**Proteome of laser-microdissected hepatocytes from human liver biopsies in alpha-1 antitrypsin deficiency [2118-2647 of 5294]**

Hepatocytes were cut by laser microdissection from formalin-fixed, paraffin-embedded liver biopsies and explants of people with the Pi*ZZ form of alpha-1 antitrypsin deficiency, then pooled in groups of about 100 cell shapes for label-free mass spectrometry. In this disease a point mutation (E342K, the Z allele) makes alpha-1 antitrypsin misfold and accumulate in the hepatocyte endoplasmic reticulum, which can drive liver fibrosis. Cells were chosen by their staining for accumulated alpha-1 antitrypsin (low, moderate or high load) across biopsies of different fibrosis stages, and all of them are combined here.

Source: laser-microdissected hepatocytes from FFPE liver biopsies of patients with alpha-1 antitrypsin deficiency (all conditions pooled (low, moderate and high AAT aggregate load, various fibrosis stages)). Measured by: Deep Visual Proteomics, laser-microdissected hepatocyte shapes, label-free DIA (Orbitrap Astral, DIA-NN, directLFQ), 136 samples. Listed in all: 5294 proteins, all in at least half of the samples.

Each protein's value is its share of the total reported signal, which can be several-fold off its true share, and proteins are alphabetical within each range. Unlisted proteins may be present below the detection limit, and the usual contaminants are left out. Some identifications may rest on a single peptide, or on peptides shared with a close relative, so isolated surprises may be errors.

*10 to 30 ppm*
- AAMDC [Q9H7C9]
- AARSD1 [Q9BTE6]
- ABCB6 [Q9NP58]
- ABCD4 [O14678]
- ABCF3 [Q9NUQ8]
- ABLIM1 [O14639]
- ACMSD [Q8TDX5]
- ACOT4 [Q8N9L9]
- ACOT7 [O00154]
- ACTN3 [Q08043]
- ACTR1A [P61163]
- ADAR [P55265]
- ADD1 [P35611]
- AFM [P43652]
- AGFG1 [P52594]
- AGMO [Q6ZNB7]
- AHNAK2 [Q8IVF2]
- AIFM2 [Q9BRQ8]
- ALCAM [Q13740]
- ALDH3A1 [P30838]
- ALG11 [Q2TAA5]
- ALG3 [Q92685]
- ALKBH7 [Q9BT30]
- ANGPTL3 [Q9Y5C1]
- ANXA13 [P27216]
- AP1G1 [O43747]
- APOC2 [P02655]
- APOO [Q9BUR5]
- APPL1 [Q9UKG1]
- ARFGEF1 [Q9Y6D6]
- ARGLU1 [Q9NWB6]
- ARHGEF1 [Q92888]
- ARL3 [P36405]
- ARL8A [Q96BM9]
- ARMC1 [Q9NVT9]
- ARMC10 [Q8N2F6]
- ARSA [P15289]
- ASPSCR1 [Q9BZE9]
- ATAD1 [Q8NBU5]
- ATG3 [Q9NT62]
- ATG7 [O95352]
- ATP11C [Q8NB49]
- ATP6V0A1 [Q93050]
- ATP6V1E1 [P36543]
- ATP6V1F [Q16864]
- ATP6V1G1 [O75348]
- ATP6V1H [Q9UI12]
- ATPAF2 [Q8N5M1]
- AUP1 [Q9Y679]
- BAIAP2 [Q9UQB8]
- BAZ1A [Q9NRL2]
- BGN [P21810]
- BIN1 [O00499]
- BLVRA [P53004]
- BNIP1 [Q12981]
- BRD4 [O60885]
- BTD [P43251]
- BTF3L4 [Q96K17]
- C2 [P06681]
- C2CD4D [B7Z1M9]
- C2orf72 [A6NCS6]
- C6 [P13671]
- C8orf82 [Q6P1X6]
- CA14 [Q9ULX7]
- CAB39 [Q9Y376]
- CACYBP [Q9HB71]
- CAD [P27708]
- CBX3 [Q13185]
- CCAR1 [Q8IX12]
- CCDC144A [A2RUR9]
- CD44 [P16070]
- CDK11B [P21127]
- CDV3 [Q9UKY7]
- CEACAM1 [P13688]
- CENPV [Q7Z7K6]
- CEPT1 [Q9Y6K0]
- CERS2 [Q96G23]
- CFI [P05156]
- CHERP [Q8IWX8]
- CHMP4B [Q9H444]
- CHMP6 [Q96FZ7]
- CLCC1 [Q96S66]
- CLN6 [Q9NWW5]
- CLPB [Q9H078]
- CLPTM1L [Q96KA5]
- COL4A1 [P02462]
- COL6A6 [A6NMZ7]
- COMMD5 [Q9GZQ3]
- COMTD1 [Q86VU5]
- COPS2 [P61201]
- COQ7 [Q99807]
- CORO1B [Q9BR76]
- CPB2 [Q96IY4]
- CPD [O75976]
- CST3 [P01034]
- CST6 [Q15828]
- CSTF1 [Q05048]
- CSTF3 [Q12996]
- CTPS2 [Q9NRF8]
- CTSA [P10619]
- CUL2 [Q13617]
- CUL4A [Q13619]
- CUL5 [Q93034]
- DAG1 [Q14118]
- DAP3 [P51398]
- DCTN4 [Q9UJW0]
- DCUN1D1 [Q96GG9]
- DDO [Q99489]
- DDX27 [Q96GQ7]
- DHRS11 [Q6UWP2]
- DHRS7B [Q6IAN0]
- DHX30 [Q7L2E3]
- DIAPH2 [O60879]
- DIDO1 [Q9BTC0]
- DNAJA2 [O60884]
- DNAJC7 [Q99615]
- DNASE2 [O00115]
- DYNLRB1 [Q9NP97]
- EDC4 [Q6P2E9]
- EDEM2 [Q9BV94]
- EDEM3 [Q9BZQ6]
- EEF1E1 [O43324]
- EFHD1 [Q9BUP0]
- EFHD2 [Q96C19]
- EGFL7 [Q9UHF1]
- EGFR [P00533]
- EGLN1 [Q9GZT9]
- EHD1 [Q9H4M9]
- EIF2A [Q9BY44]
- EIF2B3 [Q9NR50]
- EIF2B5 [Q13144]
- EIF3I [Q13347]
- EIF3J [O75822]
- EIF4B [P23588]
- EIF4G2 [P78344]
- EIF6 [P56537]
- ENDOG [Q14249]
- ENPP1 [P22413]
- EPM2A [O95278]
- EPS15 [P42566]
- ERC1 [Q8IUD2]
- ERGIC3 [Q9Y282]
- ERH [P84090]
- ESRRB [O95718]
- ETNPPL [Q8TBG4]
- EVPL [Q92817]
- EXOC3 [O60645]
- F11R [Q9Y624]
- F2 [P00734]
- FABP5 [Q01469]
- FAM107B [Q9H098]
- FAM185A [Q8N0U4]
- FAM209B [Q5JX69]
- FAM8A1 [Q9UBU6]
- FBLL1 [A6NHQ2]
- FGL1 [Q08830]
- FIP1L1 [Q6UN15]
- FKBP1A [P62942]
- FLAD1 [Q8NFF5]
- FNTA [P49354]
- FOXRED1 [Q96CU9]
- FXR2 [P51116]
- GATB [O75879]
- GBP1 [P32455]
- GCK [P35557]
- GGACT [Q9BVM4]
- GIMAP4 [Q9NUV9]
- GLTPD2 [A6NH11]
- GMDS [O60547]
- GMPR2 [Q9P2T1]
- GNA11 [P29992]
- GNL1 [P36915]
- GNPNAT1 [Q96EK6]
- GPD2 [P43304]
- GPNMB [Q14956]
- GPR89A/GPR89B [B7ZAQ6]
- GPRASP1 [Q5JY77]
- GRB14 [Q14449]
- GRIPAP1 [Q4V328]
- GRK2 [P25098]
- GRPEL1 [Q9HAV7]
- GSTM3 [P21266]
- GTPBP4 [Q9BZE4]
- GYG2 [O15488]
- H1-2 [P16403]
- H2AZ1/H2AZ2 [P0C0S5]
- HAX1 [O00165]
- HBG1 [P69891]
- HCFC1 [P51610]
- HDAC1/HDAC2 [Q13547]
- HERVK_113/ERVK-25/ERVK-11/… [P63132]
- HGS [O14964]
- HINT1 [P49773]
- HIP1R [O75146]
- HLA-DRB1 [P01911]
- HM13 [Q8TCT9]
- HMGB3 [O15347]
- HMOX2 [P30519]
- HNF4A [P41235]
- HNRNPCL3/HNRNPCL1/HNRNPCL4 [B7ZW38]
- HOOK1 [Q9UJC3]
- HPCAL1 [P37235]
- HS1BP3 [Q53T59]
- HSD17B7 [P56937]
- HSD3B7 [Q9H2F3]
- HSPA2 [P54652]
- HSPA6 [P17066]
- HSPH1 [Q92598]
- ICAM1 [P05362]
- IDH3B [O43837]
- IFIT1 [P09914]
- IGKV2-28/IGKV2D-28 [A0A075B6P5]
- IGKV4-1 [P06312]
- IGLV3-9 [A0A075B6K5]
- IGSF8 [Q969P0]
- IK [Q13123]
- IMPA1 [P29218]
- IPO4 [Q8TEX9]
- ITCH [Q96J02]
- ITGA5 [P08648]
- ITPR3 [Q14573]
- ITPRID2 [P28290]
- JCHAIN [P01591]
- JPT2 [Q9H910]
- KANK2 [Q63ZY3]
- KCTD12 [Q96CX2]
- KNTC1 [P50748]
- KPNA4 [O00629]
- KPNA6 [O60684]
- KRT20 [P35900]
- L3HYPDH [Q96EM0]
- LARP1 [Q6PKG0]
- LARS2 [Q15031]
- LCLAT1 [Q6UWP7]
- LGALS3 [P17931]
- LIN7C [Q9NUP9]
- LMF2 [Q9BU23]
- LSM6 [P62312]
- LSR [Q86X29]
- LZIC [Q8WZA0]
- MAN2B1 [O00754]
- MAPK1 [P28482]
- MASP2 [O00187]
- MECP2 [P51608]
- MECR [Q9BV79]
- MFF [Q9GZY8]
- MGLL [Q99685]
- MGMT [P16455]
- MIOS [Q9NXC5]
- MON2 [Q7Z3U7]
- MRPL11 [Q9Y3B7]
- MRPL13 [Q9BYD1]
- MRPL21 [Q7Z2W9]
- MRPL22 [Q9NWU5]
- MRPL24 [Q96A35]
- MRPL37 [Q9BZE1]
- MRPL38 [Q96DV4]
- MRPL41 [Q8IXM3]
- MRPL49 [Q13405]
- MRPL58 [Q14197]
- MRPS7 [Q9Y2R9]
- MRPS9 [P82933]
- MSMO1 [Q15800]
- MSRB2 [Q9Y3D2]
- MT-ND4 [P03905]
- MTM1 [Q13496]
- MYO5B [Q9ULV0]
- MYO7A [Q13402]
- NADSYN1 [Q6IA69]
- NAT8 [Q9UHE5]
- NCBP3 [Q53F19]
- NCSTN [Q92542]
- NDUFA2 [O43678]
- NDUFA6 [P56556]
- NDUFA7 [O95182]
- NDUFA8 [P51970]
- NDUFAF3 [Q9BU61]
- NDUFAF7 [Q7L592]
- NDUFB2 [O95178]
- NDUFB3 [O43676]
- NDUFB5 [O43674]
- NDUFS4 [O43181]
- NECAP2 [Q9NVZ3]
- NEDD4 [P46934]
- NENF [Q9UMX5]
- NES [P48681]
- NEU1 [Q99519]
- NEU2 [Q9Y3R4]
- NHLRC2 [Q8NBF2]
- NIBAN2 [Q96TA1]
- NME3 [Q13232]
- NMT1 [P30419]
- NOL3 [O60936]
- NPLOC4 [Q8TAT6]
- NRM [Q8IXM6]
- NT5DC1 [Q5TFE4]
- NUCKS1 [Q9H1E3]
- NUDCD1 [Q96RS6]
- NUDT6 [P53370]
- NUDT8 [Q8WV74]
- NUP107 [P57740]
- NUP153 [P49790]
- NUP205 [Q92621]
- OCLN [Q16625]
- OGA [O60502]
- OGFR [Q9NZT2]
- OGN [P20774]
- OXNAD1 [Q96HP4]
- PAFAH1B3 [Q15102]
- PAK2 [Q13177]
- PALM2AKAP2 [Q9Y2D5]
- PARP9 [Q8IXQ6]
- PBDC1 [Q9BVG4]
- PCTP [Q9UKL6]
- PDCD10 [Q9BUL8]
- PDCD4 [Q53EL6]
- PDS5A [Q29RF7]
- PDS5B [Q9NTI5]
- PEF1 [Q9UBV8]
- PEX11B [O96011]
- PEX5 [P50542]
- PFDN6 [O15212]
- PIK3R2 [O00459]
- PIN4 [Q9Y237]
- PLBD1 [Q6P4A8]
- PLEKHA6 [Q9Y2H5]
- PLEKHA7 [Q6IQ23]
- PLIN2 [Q99541]
- PMM2 [O15305]
- PNKD [Q8N490]
- POLR2A [P24928]
- POLR2B [P30876]
- PPFIBP1 [Q86W92]
- PPIL3 [Q9H2H8]
- PPM1A [P35813]
- PPP2R5A [Q15172]
- PPP4R4 [Q6NUP7]
- PPP5C [P53041]
- PPP6C [O00743]
- PRC1 [O43663]
- PRMT5 [O14744]
- PRODH [O43272]
- PROS1 [P07225]
- PRPF19 [Q9UMS4]
- PRPF4 [O43172]
- PSAP [P07602]
- PSMB10 [P40306]
- PSMB4 [P28070]
- PSMC6 [P62333]
- PSMD9 [O00233]
- PTDSS1 [P48651]
- PTER [Q96BW5]
- PTGFRN [Q9P2B2]
- PTGR3 [Q8N4Q0]
- PTP4A1 [Q93096]
- PTPMT1 [Q8WUK0]
- PTPN11 [Q06124]
- PTPRF [P10586]
- PTRH2 [Q9Y3E5]
- PUS1 [Q9Y606]
- QKI [Q96PU8]
- RAB3GAP2 [Q9H2M9]
- RAB5A [P20339]
- RAB9A [P51151]
- RABL3 [Q5HYI8]
- RAI14 [Q9P0K7]
- RANGAP1 [P46060]
- RAPH1 [Q70E73]
- RARS2 [Q5T160]
- RBM10 [P98175]
- RBM12 [Q9NTZ6]
- RBM12B [Q8IXT5]
- RBM15 [Q96T37]
- RBM25 [P49756]
- RBM8A [Q9Y5S9]
- RCC1 [P18754]
- RDH10 [Q8IZV5]
- RDH14 [Q9HBH5]
- RHOT1 [Q8IXI2]
- RNASE3 [P12724]
- RNASE7 [Q9H1E1]
- RNASET2 [O00584]
- RNPS1 [Q15287]
- RPS4Y1 [P22090]
- RXRA [P19793]
- SAE1 [Q9UBE0]
- SCD [O00767]
- SDF2L1 [Q9HCN8]
- SDF4 [Q9BRK5]
- SEC11C [Q9BY50]
- SEC63 [Q9UGP8]
- SENP8 [Q96LD8]
- SERPINA11 [Q86U17]
- SERPINA7 [P05543]
- SERPINB8 [P50452]
- SETD7 [Q8WTS6]
- SF3A3 [Q12874]
- SF3B4 [Q15427]
- SFN [P31947]
- SGPL1 [O95470]
- SGSH [P51688]
- SHANK2 [Q9UPX8]
- SLC25A15 [Q9Y619]
- SLC27A3 [Q5K4L6]
- SLC39A14 [Q15043]
- SLCO1B1 [Q9Y6L6]
- SLCO2B1 [O94956]
- SLTM [Q9NWH9]
- SMARCA5 [O60264]
- SMARCC2 [Q8TAQ2]
- SMC3 [Q9UQE7]
- SNAP23 [O00161]
- SNRPE [P62304]
- SNTB2 [Q13425]
- SNX17 [Q15036]
- SNX18 [Q96RF0]
- SNX6 [Q9UNH7]
- SNX9 [Q9Y5X1]
- SORCS1 [Q8WY21]
- SP100 [P23497]
- SPATA20 [Q8TB22]
- SPCS2 [Q15005]
- SPCS3 [P61009]
- SPG7 [Q9UQ90]
- SPTA1 [P02549]
- SPTB [P11277]
- SRI [P30626]
- SRSF10 [O75494]
- SRSF6 [Q13247]
- SRSF9 [Q13242]
- STAB1 [Q9NY15]
- STAM2 [O75886]
- STAT5B [P51692]
- STK24 [Q9Y6E0]
- STUB1 [Q9UNE7]
- STX4 [Q12846]
- STX5 [Q13190]
- STX8 [Q9UNK0]
- SULT1E1 [P49888]
- SUMO1P1 [G2XKQ0]
- SUMO3/SUMO2/SUMO4 [P55854]
- SUN2 [Q9UH99]
- SUPV3L1 [Q8IYB8]
- SURF1 [Q15526]
- SURF4 [O15260]
- SYNE1 [Q8NF91]
- SYNGR2 [O43760]
- SYNPO [Q8N3V7]
- TAB1 [Q15750]
- TACO1 [Q9BSH4]
- TAGLN [Q01995]
- TANC1 [Q9C0D5]
- TANC2 [Q9HCD6]
- TAP2 [Q03519]
- TAPT1 [Q6NXT6]
- TBC1D15 [Q8TC07]
- TBC1D17 [Q9HA65]
- TBC1D24 [Q9ULP9]
- TBC1D4 [O60343]
- TBC1D8B [Q0IIM8]
- TBL2 [Q9Y4P3]
- TBL3 [Q12788]
- TBRG4 [Q969Z0]
- TBXAS1 [P24557]
- TCERG1 [O14776]
- TCIRG1 [Q13488]
- TEX264 [Q9Y6I9]
- TFG [Q92734]
- TFIP11 [Q9UBB9]
- THBS1 [P07996]
- TIMM50 [Q3ZCQ8]
- TM9SF2 [Q99805]
- TMA7 [Q9Y2S6]
- TMED7 [Q9Y3B3]
- TMEM192 [Q8IY95]
- TMEM63A [O94886]
- TMLHE [Q9NVH6]
- TMX4 [Q9H1E5]
- TNS3 [Q68CZ2]
- TOMM20 [Q15388]
- TOMM40 [O96008]
- TOP2B [Q02880]
- TOR1A [O14656]
- TPD52L2 [O43399]
- TRA2A [Q13595]
- TRAM1 [Q15629]
- TRAPPC3 [O43617]
- TRBJ1-3 [A0A0J9YWP8]
- TRIM26 [Q12899]
- TTN [Q8WZ42]
- TUT7 [Q5VYS8]
- TWF1 [Q12792]
- TXNRD1 [Q16881]
- U2SURP [O15042]
- UBA2 [Q9UBT2]
- UBE2D2 [P62837]
- UBE2I [P63279]
- UBE3A [Q05086]
- UBQLN1 [Q9UMX0]
- UBXN4 [Q92575]
- UFD1 [Q92890]
- UNC45A [Q9H3U1]
- USP10 [Q14694]
- VAPA [Q9P0L0]
- VARS2 [Q5ST30]
- VAT1 [Q99536]
- VAV2 [P52735]
- VPS13A [Q96RL7]
- VPS13C [Q709C8]
- VPS26B [Q4G0F5]
- VPS35L [Q7Z3J2]
- VPS37C [A5D8V6]
- VPS52 [Q8N1B4]
- VSIG10L2 [P0DP72]
- WASL [O00401]
- WDR18 [Q9BV38]
- WDR36 [Q8NI36]
- WDR77 [Q9BQA1]
- WDR91 [A4D1P6]
- WDR97 [A6NE52]
- WNK1 [Q9H4A3]
- XPOT [O43592]
- YARS2 [Q9Y2Z4]
- YES1 [P07947]
- YLPM1 [P49750]
- ZC3H7B [Q9UGR2]
- ZFR [Q96KR1]
- ZG16B [Q96DA0]
- ZNF638 [Q14966]
- ZSWIM9 [Q86XI8]